## Bacteroides thetaiotaomicron BT_4457 (LUD_dom domain-containing protein)

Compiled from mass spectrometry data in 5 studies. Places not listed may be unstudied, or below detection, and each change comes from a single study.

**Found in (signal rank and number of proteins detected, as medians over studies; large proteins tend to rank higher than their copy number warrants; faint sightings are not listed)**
  cultured cells (Bacteroides thetaiotaomicron with Agathobacter rectalis); rank 470 of 2000 (1 study)
  cultured cells; rank 660 of 1900 (4 studies, 520 to 770)

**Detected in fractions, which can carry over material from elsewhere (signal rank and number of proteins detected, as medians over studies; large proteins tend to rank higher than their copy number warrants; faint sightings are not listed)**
  cultured cells, membranes; rank 620 of 3200 (1 study)

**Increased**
  whole cells of Bacteroides thetaiotaomicron VPI-5482 | BT1221 (G6PDH) deletion vs wild type | 3.3-fold (n=6)
  whole cells of Bacteroides thetaiotaomicron VPI-5482 | rokA (glucokinase) deletion vs wild type | 3-fold (n=5)

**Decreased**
  whole cells of Bacteroides thetaiotaomicron VPI-5482 | ppGpp0 in rokA deletion vs rokA deletion alone | 2.3-fold (n=5)